# Cytochrome c oxidase subunit 2 (cox2), Zea mays

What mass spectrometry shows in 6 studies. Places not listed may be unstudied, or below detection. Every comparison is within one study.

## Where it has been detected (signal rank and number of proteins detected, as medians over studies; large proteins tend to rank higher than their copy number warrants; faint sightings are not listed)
root (Zea mays with Herbaspirillum seropedicae)	#260 of 1000 (1 study)
leaf	#530 of 1400 (2 studies, 500 to 550)
root	#480 of 1000 (5 studies, 56 to 510)

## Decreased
roots of maize seedlings (var. Dekalb 7815) grown in CaCl2 solution | Herbaspirillum seropedicae HRC54 inoculation vs uninoculated | 2.1-fold (n=3)